== urk1 Uridine kinase in Schizosaccharomyces pombe ==

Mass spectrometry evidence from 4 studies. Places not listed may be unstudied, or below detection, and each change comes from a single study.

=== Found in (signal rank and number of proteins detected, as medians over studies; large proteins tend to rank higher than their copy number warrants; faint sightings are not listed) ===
* cultured cells — rank 1200 of 2400 (3 studies, 1200 to 1400)

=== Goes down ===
* phosphate-free medium for 8 h vs before starvation — Schizosaccharomyces pombe whole-cell lysates — 1.4x
* phosphate-free medium for 12 h vs before starvation — Schizosaccharomyces pombe whole-cell lysates — 1.5x
* phosphate-free medium for 24 h vs before starvation — Schizosaccharomyces pombe whole-cell lysates — 1.5x